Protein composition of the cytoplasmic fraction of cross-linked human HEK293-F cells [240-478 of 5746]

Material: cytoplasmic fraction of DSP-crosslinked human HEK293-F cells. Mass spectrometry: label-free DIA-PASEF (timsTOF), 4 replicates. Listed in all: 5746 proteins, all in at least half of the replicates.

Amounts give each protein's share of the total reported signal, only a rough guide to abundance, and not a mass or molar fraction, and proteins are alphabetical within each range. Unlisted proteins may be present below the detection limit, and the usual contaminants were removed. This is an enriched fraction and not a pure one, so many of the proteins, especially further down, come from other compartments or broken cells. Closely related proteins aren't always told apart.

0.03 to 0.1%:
symbol	protein_id	protein_name	known_location
ACAT1	P24752	Acetyl-CoA acetyltransferase, mitochondrial	mitochondrion
ACO2	Q99798	Aconitate hydratase, mitochondrial	mitochondrion
ACP1	P24666	Low molecular weight phosphotyrosine protein phosphatase	cytoplasm
ACSL4	O60488	Long-chain-fatty-acid--CoA ligase 4	mitochondrion and peroxisome
ACTN4	O43707	Alpha-actinin-4	nucleus and cytoplasm
ACTR2	P61160	Actin-related protein 2	cytoplasm and cytoskeleton
ADSL	P30566	Adenylosuccinate lyase	
AHSA1	O95433	Activator of 90 kDa heat shock protein ATPase homolog 1	cytoplasm and cytosol
AKR1A1	P14550	Aldo-keto reductase family 1 member A1	cytoplasm and cytosol
AKR1B1	P15121	Aldo-keto reductase family 1 member B1	cytoplasm
AKR7A2	O43488	Aflatoxin B1 aldehyde reductase member 2	mitochondrion and Golgi
ALDH7A1	P49419	Alpha-aminoadipic semialdehyde dehydrogenase	cytoplasm and cytosol
ANP32B	Q92688	Acidic leucine-rich nuclear phosphoprotein 32 family member B	nucleus and cytoplasm
ANP32E	Q9BTT0	Acidic leucine-rich nuclear phosphoprotein 32 family member E	cytoplasm and nucleus
ANXA1	P04083	Annexin A1	nucleus and cytoplasm
ANXA2	P07355	Annexin A2	secreted and extracellular space
ANXA6	P08133	Annexin A6	cytoplasm and melanosome
APEX1	P27695	DNA repair nuclease/redox regulator APEX1	nucleus and nucleolus
ARPC4	P59998	Actin-related protein 2/3 complex subunit 4	cytoplasm and cytoskeleton
ATIC	P31939	Bifunctional purine biosynthesis protein ATIC	cytoplasm and cytosol
ATP5F1A	P25705	ATP synthase F(1) complex subunit alpha, mitochondrial	mitochondrion and cell membrane
ATP5F1B	P06576	ATP synthase F(1) complex subunit beta, mitochondrial	mitochondrion
BAX	Q07812	Apoptosis regulator BAX	mitochondrion and cytoplasm
BLMH	Q13867	Bleomycin hydrolase	cytoplasm and cytoplasmic granule
BLVRA	P53004	Biliverdin reductase A	cytoplasm and cytosol
C1QBP	Q07021	Complement component 1 Q subcomponent-binding protein, mitochondrial	mitochondrion and nucleus
CACYBP	Q9HB71	Calcyclin-binding protein	nucleus and cytoplasm
CAD	P27708	Multifunctional protein CAD	cytoplasm and nucleus
CAND1	Q86VP6	Cullin-associated NEDD8-dissociated protein 1	cytoplasm and nucleus
CAP1	Q01518	Adenylyl cyclase-associated protein 1	cell membrane
CAPRIN1	Q14444	Caprin-1	cytoplasm and cytoplasmic ribonucleoprotein granule
CAPZB	P47756	F-actin-capping protein subunit beta	cytoplasm and cytoskeleton
CBR1	P16152	Carbonyl reductase [NADPH] 1	cytoplasm
CDC37	Q16543	Hsp90 co-chaperone Cdc37	cytoplasm
CDC42	P60953	Cell division control protein 42 homolog	cell membrane and cytoplasm
CDK1	P06493	Cyclin-dependent kinase 1	nucleus and cytoplasm
CEP55	Q53EZ4	Centrosomal protein of 55 kDa	cytoplasm and cytoskeleton
CMPK1	P30085	UMP-CMP kinase	nucleus and cytoplasm
CNBP	P62633	CCHC-type zinc finger nucleic acid binding protein	nucleus and cytoplasm
COPB2	P35606	Coatomer subunit beta'	cytoplasm and cytosol
COPS3	Q9UNS2	COP9 signalosome complex subunit 3	cytoplasm and nucleus
CRABP2	P29373	Cellular retinoic acid-binding protein 2	cytoplasm and endoplasmic reticulum
CS	O75390	Citrate synthase, mitochondrial	mitochondrion
CSDE1	O75534	Cold shock domain-containing protein E1	cytoplasm and stress granule
CSE1L	P55060	Exportin-2	cytoplasm and nucleus
CTSD	P07339	Cathepsin D	lysosome and melanosome
CYCS	P99999	Cytochrome c	mitochondrion
DARS1	P14868	Aspartate--tRNA ligase, cytoplasmic	cytoplasm and cytosol
DCXR	Q7Z4W1	L-xylulose reductase	membrane
DDOST	P39656	Dolichyl-diphosphooligosaccharide--protein glycosyltransferase 48 kDa subunit	endoplasmic reticulum
DDX1	Q92499	ATP-dependent RNA helicase DDX1	nucleus and cytoplasm
DDX3X	O00571	ATP-dependent RNA helicase DDX3X	cell membrane and nucleus
DDX5	P17844	Probable ATP-dependent RNA helicase DDX5	nucleus and nucleolus
DFFA	O00273	DNA fragmentation factor subunit alpha	cytoplasm
DHX9	Q08211	ATP-dependent RNA helicase A	nucleus and nucleoplasm
DNPH1	O43598	5-hydroxymethyl-dUMP N-hydrolase	cytoplasm and nucleus
DSTN	P60981	Destrin	
DYNC1H1	Q14204	Cytoplasmic dynein 1 heavy chain 1	cytoplasm and cytoskeleton
ECH1	Q13011	Delta(3,5)-Delta(2,4)-dienoyl-CoA isomerase, mitochondrial	mitochondrion and peroxisome
ECHS1	P30084	Enoyl-CoA hydratase, mitochondrial	mitochondrion
EEF1B2	P24534	Elongation factor 1-beta	
EEF1E1	O43324	Eukaryotic translation elongation factor 1 epsilon-1	cytoplasm and cytosol
EIF1AX	P47813	Eukaryotic translation initiation factor 1A, X-chromosomal	cytoplasm
EIF2S1	P05198	Eukaryotic translation initiation factor 2 subunit 1	cytoplasm and stress granule
EIF2S3	P41091	Eukaryotic translation initiation factor 2 subunit 3	cytoplasm and cytosol
EIF3A	Q14152	Eukaryotic translation initiation factor 3 subunit A	cytoplasm
EIF3B	P55884	Eukaryotic translation initiation factor 3 subunit B	cytoplasm and stress granule
EIF3C/EIF3CL	Q99613	Eukaryotic translation initiation factor 3 subunit C	cytoplasm
EIF3E	P60228	Eukaryotic translation initiation factor 3 subunit E	cytoplasm and nucleus
EIF3F	O00303	Eukaryotic translation initiation factor 3 subunit F	cytoplasm
EIF3I	Q13347	Eukaryotic translation initiation factor 3 subunit I	cytoplasm
EIF3L	Q9Y262	Eukaryotic translation initiation factor 3 subunit L	cytoplasm
EIF4A3	P38919	Eukaryotic initiation factor 4A-III	nucleus and cytoplasm
EIF4G1	E7EUU4	Eukaryotic translation initiation factor 4 gamma 1	
EIF4H	Q15056	Eukaryotic translation initiation factor 4H	cytoplasm and perinuclear region
EIF6	P56537	Eukaryotic translation initiation factor 6	cytoplasm and nucleus
EPPK1	P58107	Epiplakin	cytoplasm and cytoskeleton
ERP29	P30040	Endoplasmic reticulum resident protein 29	endoplasmic reticulum and melanosome
ESD	P10768	S-formylglutathione hydrolase	cytoplasm and cytoplasmic vesicle
ETFA	P13804	Electron transfer flavoprotein subunit alpha, mitochondrial	mitochondrion
EZR	P15311	Ezrin	apical cell membrane and cell projection
FARSA	Q9Y285	Phenylalanine--tRNA ligase alpha subunit	cytoplasm
FARSB	Q9NSD9	Phenylalanine--tRNA ligase beta subunit	cytoplasm
FDPS	P14324	Farnesyl pyrophosphate synthase	cytoplasm
FHL1	Q5JXI8	Four and a half LIM domains protein 1	
FKBP3	Q00688	Peptidyl-prolyl cis-trans isomerase FKBP3	nucleus
FLNA	P21333	Filamin-A	cytoplasm and cell cortex
FSCN1	Q16658	Fascin	cytoplasm and cytosol
G3BP1	Q13283	Ras GTPase-activating protein-binding protein 1	cytoplasm and cytosol
G6PD	P11413	Glucose-6-phosphate 1-dehydrogenase	cytoplasm and cytosol
GANAB	Q14697	Neutral alpha-glucosidase AB	endoplasmic reticulum and Golgi
GARS1	P41250	Glycine--tRNA ligase	cytoplasm and cell projection
GART	P22102	Trifunctional purine biosynthetic protein adenosine-3	
GMPS	P49915	GMP synthase [glutamine-hydrolyzing]	cytoplasm and cytosol
GNPDA1	P46926	Glucosamine-6-phosphate deaminase 1	cytoplasm
GSTM3	P21266	Glutathione S-transferase Mu 3	cytoplasm
H2AC11/H2AC18/H2AC12/…	P0C0S8	Histone H2A type 1	nucleus and chromosome
H2AX	P16104	Histone H2AX	nucleus and chromosome
H3C1	P68431	Histone H3.1	nucleus and chromosome
HDLBP	Q00341	Vigilin	cytoplasm and nucleus
HINT1	P49773	Adenosine 5'-monophosphoramidase HINT1	cytoplasm and nucleus
HMGB1	P09429	High mobility group protein B1	nucleus and chromosome
HMGB2	P26583	High mobility group protein B2	nucleus and chromosome
HNRNPA2B1	A0ABB0MV08	Heterogeneous nuclear ribonucleoproteins A2/B1	
HNRNPAB	D6R9P3	Heterogeneous nuclear ribonucleoprotein A/B	
HNRNPDL	O14979	Heterogeneous nuclear ribonucleoprotein D-like	nucleus and cytoplasm
HNRNPF	P52597	Heterogeneous nuclear ribonucleoprotein F	nucleus and nucleoplasm
HNRNPR	O43390	Heterogeneous nuclear ribonucleoprotein R	nucleus and microsome
HNRNPU	Q00839	Heterogeneous nuclear ribonucleoprotein U	nucleus and chromosome
HSD17B4	P51659	Peroxisomal multifunctional enzyme type 2	peroxisome
HSPA4L	O95757	Heat shock 70 kDa protein 4L	cytoplasm and nucleus
IARS1	P41252	Isoleucine--tRNA ligase, cytoplasmic	cytoplasm and cytosol
IGF2BP3	O00425	Insulin-like growth factor 2 mRNA-binding protein 3	nucleus and cytoplasm
ILF2	Q12905	Interleukin enhancer-binding factor 2	nucleus and nucleolus
IPO5	O00410	Importin-5	cytoplasm and nucleus
KPNA2	P52292	Importin subunit alpha-1	cytoplasm and nucleus
LAP3	P28838	Cytosol aminopeptidase	cytoplasm
LARS1	Q9P2J5	Leucine--tRNA ligase, cytoplasmic	cytoplasm
LCP1	P13796	Plastin-2	cytoplasm and cytoskeleton
LRRC59	Q96AG4	Leucine-rich repeat-containing protein 59	microsome membrane and endoplasmic reticulum
LTA4H	P09960	Leukotriene A-4 hydrolase	cytoplasm
LUC7L2	Q9Y383	Putative RNA-binding protein Luc7-like 2	nucleus and nucleoplasm
MAP4	E7EVA0	Microtubule-associated protein	
MAPRE1	Q15691	Microtubule-associated protein RP/EB family member 1	cytoplasm and cytoskeleton
MAT2A	P31153	S-adenosylmethionine synthase isoform type-2	
MCM2	P49736	DNA replication licensing factor MCM2	nucleus and chromosome
MCM3	P25205	DNA replication licensing factor MCM3	nucleus and chromosome
MCM4	P33991	DNA replication licensing factor MCM4	nucleus and chromosome
MCM5	P33992	DNA replication licensing factor MCM5	nucleus and chromosome
MCM6	Q14566	DNA replication licensing factor MCM6	nucleus and chromosome
MCM7	P33993	DNA replication licensing factor MCM7	nucleus and chromosome
MYH9	P35579	Myosin-9	cytoplasm and cytoskeleton
MYL12B/MYL12A	O14950	Myosin regulatory light chain 12B	
NAA15	Q9BXJ9	N-alpha-acetyltransferase 15, NatA auxiliary subunit	cytoplasm and nucleus
NAP1L4	Q99733	Nucleosome assembly protein 1-like 4	nucleus and cytoplasm
NASP	P49321	Nuclear autoantigenic sperm protein	cytoplasm and nucleus
NDUFA9	Q16795	NADH dehydrogenase [ubiquinone] 1 alpha subcomplex subunit 9, mitochondrial	mitochondrion
NME1	P15531	Nucleoside diphosphate kinase A	cytoplasm and nucleus
NPEPPS	P55786	Puromycin-sensitive aminopeptidase	cytoplasm and cytosol
NPM3	O75607	Nucleoplasmin-3	nucleus and nucleolus
PA2G4	Q9UQ80	Proliferation-associated protein 2G4	cytoplasm and nucleus
PAFAH1B2	P68402	Platelet-activating factor acetylhydrolase IB subunit alpha2	cytoplasm
PARK7	Q99497	Parkinson disease protein 7	cell membrane and cytoplasm
PDAP1	Q13442	28 kDa heat- and acid-stable phosphoprotein	
PDLIM1	O00151	PDZ and LIM domain protein 1	cytoplasm and cytoskeleton
PFKP	Q01813	ATP-dependent 6-phosphofructokinase, platelet type	cytoplasm
PFN2	G5E9Q6	Profilin	
PPAT	Q06203	Amidophosphoribosyltransferase	
PPP1CA	P62136	Serine/threonine-protein phosphatase PP1-alpha catalytic subunit	cytoplasm and nucleus
PPP2CA	P67775	Serine/threonine-protein phosphatase 2A catalytic subunit alpha isoform	cytoplasm and nucleus
PPP2R2A	P63151	Serine/threonine-protein phosphatase 2A 55 kDa regulatory subunit B alpha isoform	
PPP5C	P53041	Serine/threonine-protein phosphatase 5	nucleus and cytoplasm
PRDX4	Q13162	Peroxiredoxin-4	cytoplasm and endoplasmic reticulum
PRKDC	P78527	DNA-dependent protein kinase catalytic subunit	nucleus and nucleolus
PRPS1	P60891	Ribose-phosphate pyrophosphokinase 1	
PSMA1	P25786	Proteasome subunit alpha type-1	cytoplasm and nucleus
PSMA2	P25787	Proteasome subunit alpha type-2	cytoplasm and nucleus
PSMA3	P25788	Proteasome subunit alpha type-3	cytoplasm and nucleus
PSMA4	P25789	Proteasome subunit alpha type-4	cytoplasm and nucleus
PSMA5	P28066	Proteasome subunit alpha type-5	cytoplasm and nucleus
PSMB1	P20618	Proteasome subunit beta type-1	cytoplasm and nucleus
PSMB2	P49721	Proteasome subunit beta type-2	cytoplasm and nucleus
PSMB3	P49720	Proteasome subunit beta type-3	cytoplasm and nucleus
PSMB4	P28070	Proteasome subunit beta type-4	cytoplasm and nucleus
PSMB5	P28074	Proteasome subunit beta type-5	cytoplasm and nucleus
PSMC1	P62191	26S proteasome regulatory subunit 4	cytoplasm and nucleus
PSMC3	P17980	26S proteasome regulatory subunit 6A	cytoplasm and nucleus
PSMC4	P43686	26S proteasome regulatory subunit 6B	cytoplasm and nucleus
PSMC5	P62195	26S proteasome regulatory subunit 8	cytoplasm and nucleus
PSMD1	Q99460	26S proteasome non-ATPase regulatory subunit 1	
PSMD11	O00231	26S proteasome non-ATPase regulatory subunit 11	nucleus and cytoplasm
PSMD14	O00487	26S proteasome non-ATPase regulatory subunit 14	
PSMD3	O43242	26S proteasome non-ATPase regulatory subunit 3	
PSMD4	P55036	26S proteasome non-ATPase regulatory subunit 4	
PSMD6	Q15008	26S proteasome non-ATPase regulatory subunit 6	
PSME3	P61289	Proteasome activator complex subunit 3	nucleus and cytoplasm
PTMS	P20962	Parathymosin	
PYGL	P06737	Glycogen phosphorylase, liver form	cytoplasm and cytosol
RAB11B	Q15907	Ras-related protein Rab-11B	recycling endosome membrane and cytoplasmic vesicle
RAB14	P61106	Ras-related protein Rab-14	recycling endosome and early endosome membrane
RAB1A	P62820	Ras-related protein Rab-1A	Golgi and endoplasmic reticulum
RAB33B	Q9H082	Ras-related protein Rab-33B	Golgi and preautophagosomal structure membrane
RAB5C	P51148	Ras-related protein Rab-5C	cell membrane and early endosome membrane
RAB7A	P51149	Ras-related protein Rab-7a	cytoplasmic vesicle and phagosome membrane
RAC1	P63000	Ras-related C3 botulinum toxin substrate 1	cell membrane and melanosome
RAC3	P60763	Ras-related C3 botulinum toxin substrate 3	cytoplasm and endomembrane system
RARS1	P54136	Arginine--tRNA ligase, cytoplasmic	cytoplasm and cytosol
RNH1	P13489	Ribonuclease inhibitor	cytoplasm and nucleus
RNPEP	Q9H4A4	Aminopeptidase B	secreted
RPL10	P27635	Large ribosomal subunit protein uL16	cytoplasm
RPL26	P61254	Large ribosomal subunit protein uL24	cytoplasm
RPL27	P61353	Large ribosomal subunit protein eL27	cytoplasm and cytosol
RPL28	P46779	Large ribosomal subunit protein eL28	cytoplasm
RPL32	P62910	Large ribosomal subunit protein eL32	cytoplasm
RPL35A	P18077	Large ribosomal subunit protein eL33	cytoplasm
RPL36AL	Q969Q0	Ribosomal protein eL42-like	cytoplasm
RPL39/RPL39P5	P62891	Large ribosomal subunit protein eL39	cytoplasm
RTCB	Q9Y3I0	RNA-splicing ligase RtcB homolog	nucleus and cytoplasm
RTN4	Q9NQC3	Reticulon-4	endoplasmic reticulum and cell membrane
SAR1A	Q9NR31	Small COPII coat GTPase SAR1A	endoplasmic reticulum and Golgi
SARS1	P49591	Serine--tRNA ligase, cytoplasmic	cytoplasm and nucleus
SDHA	P31040	Succinate dehydrogenase [ubiquinone] flavoprotein subunit, mitochondrial	mitochondrion
SEPTIN2	Q15019	Septin-2	cytoplasm and cytoskeleton
SERPINB6	P35237	Serpin B6	cytoplasm
SERPINH1	P50454	Serpin H1	endoplasmic reticulum
SF3B3	Q15393	Splicing factor 3B subunit 3	nucleus
SHMT2	P34897	Serine hydroxymethyltransferase, mitochondrial	mitochondrion and cytoplasm
SLC25A5	P05141	ADP/ATP translocase 2	mitochondrion and membrane
SND1	Q7KZF4	Staphylococcal nuclease domain-containing protein 1	cytoplasm and nucleus
SNRPB	P14678	Small nuclear ribonucleoprotein-associated proteins B and B'	cytoplasm and cytosol
SNRPD1	P62314	Small nuclear ribonucleoprotein Sm D1	cytoplasm and cytosol
SNRPD2	P62316	Small nuclear ribonucleoprotein Sm D2	cytoplasm and cytosol
SNRPD3	P62318	Small nuclear ribonucleoprotein Sm D3	cytoplasm and cytosol
SNRPE	P62304	Small nuclear ribonucleoprotein E	cytoplasm and cytosol
SNX2	O60749	Sorting nexin-2	early endosome membrane and cell projection
SRP14	P37108	Signal recognition particle 14 kDa protein	cytoplasm
STAU1	O95793	Double-stranded RNA-binding protein Staufen homolog 1	cytoplasm and rough endoplasmic reticulum
STK26	Q9P289	Serine/threonine-protein kinase 26	cytoplasm and Golgi
STRAP	Q9Y3F4	Serine-threonine kinase receptor-associated protein	cytoplasm and nucleus
SUB1	P53999	Activated RNA polymerase II transcriptional coactivator p15	nucleus
SYNCRIP	O60506	Heterogeneous nuclear ribonucleoprotein Q	cytoplasm and microsome
TALDO1	P37837	Transaldolase	nucleus and cytoplasm
TBCA	O75347	Tubulin-specific chaperone A	cytoplasm and cytoskeleton
TBCB	Q99426	Tubulin-folding cofactor B	cytoplasm and cytoskeleton
TNPO1	Q92973	Transportin-1	cytoplasm and nucleus
TPM3	A0A087WWU8	Tropomyosin 3	
TXNDC5	Q8NBS9	Thioredoxin domain-containing protein 5	endoplasmic reticulum
UBA2	Q9UBT2	SUMO-activating enzyme subunit 2	cytoplasm and nucleus
UBE2D3	P61077	Ubiquitin-conjugating enzyme E2 D3	cell membrane and endosome membrane
UBE2L3	P68036	Ubiquitin-conjugating enzyme E2 L3	nucleus and cytoplasm
UBE2N	P61088	Ubiquitin-conjugating enzyme E2 N	nucleus and cytoplasm
UBXN1	Q04323	UBX domain-containing protein 1	cytoplasm
VAT1	Q99536	Synaptic vesicle membrane protein VAT-1 homolog	cytoplasm and mitochondrion
VCL	P18206	Vinculin	cell membrane and cell junction
VTA1	Q9NP79	Vacuolar protein sorting-associated protein VTA1 homolog	cytoplasm and endosome membrane
WDR1	O75083	WD repeat-containing protein 1	cytoplasm and cytoskeleton
YBX3	P16989	Y-box-binding protein 3	cytoplasm and nucleus
YWHAB	P31946	14-3-3 protein beta/alpha	cytoplasm and melanosome
YWHAH	Q04917	14-3-3 protein eta	